## Rattus norvegicus Smtn (Smoothelin)

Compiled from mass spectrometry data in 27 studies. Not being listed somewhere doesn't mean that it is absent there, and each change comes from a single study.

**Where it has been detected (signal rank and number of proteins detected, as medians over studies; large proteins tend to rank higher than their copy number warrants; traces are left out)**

• colon: rank 170 of 1800 (1 study)
• blood: rank 710 of 1400 (1 study)
• bone marrow mesenchymal stromal cells: rank 1800 of 7300 (1 study)
• astrocytes: rank 1300 of 3700 (1 study)
• heart: rank 1600 of 4300 (8 studies, middle half 1000 to 2000)
• right atrium: rank 1900 of 5700 (1 study)
• right ventricle: rank 1900 of 5300 (1 study)
• left atrium: rank 2000 of 5600 (1 study)
• lung: rank 2400 of 7600 (2 studies, 2200 to 2600)
• left ventricle: rank 2100 of 5400 (1 study)
• skeletal muscle: rank 1900 of 3400 (1 study)
• heart left ventricle: rank 1900 of 3400 (3 studies, 1600 to 2000)
• glomerulus: rank 2600 of 6200 (1 study)
• cardiomyocytes: rank 2600 of 5500 (1 study)
• kidney tubules: rank 3200 of 5900 (1 study)
• testis: rank 3500 of 5600 (1 study)
• cerebellum molecular layer: rank 3600 of 5100 (1 study)
• kidney: rank 4300 of 7300 (3 studies, 3200 to 4300)
• primitive heart tube: rank 4700 of 7100 (1 study)

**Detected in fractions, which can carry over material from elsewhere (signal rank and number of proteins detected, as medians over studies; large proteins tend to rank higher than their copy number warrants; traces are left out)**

• L6 myoblasts, membranes: rank 980 of 6200 (1 study)

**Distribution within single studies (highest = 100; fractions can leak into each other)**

• skeletal muscle 100, lung 84, kidney 47, testis 43

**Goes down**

• neonatal rat ventricular myocytes in culture; Tbx18 transduction vs GFP transduction: 1.7× (n=5)

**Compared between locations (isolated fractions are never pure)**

• Rattus norvegicus; lung vs kidney: 1.7× higher (n=4)
• Rattus norvegicus; leg muscle vs kidney: 2.2× higher (n=4)

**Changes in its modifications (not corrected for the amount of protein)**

• S304 phosphorylation (D4ABA5): rat cardiac cells in an in vitro model of myocardial hypertrophy and fibrosis; myocardial hypertrophy and fibrosis model vs control: 2× lower (n=3)
• S512 phosphorylation (D4ABA5): differentiated rat L6 myotubes; hyperosmotic stress vs untreated: 1.6× higher (n=3)
• S806 phosphorylation (D4ABA5): differentiated rat L6 myotubes; TPA vs untreated: 4.6× higher (n=3)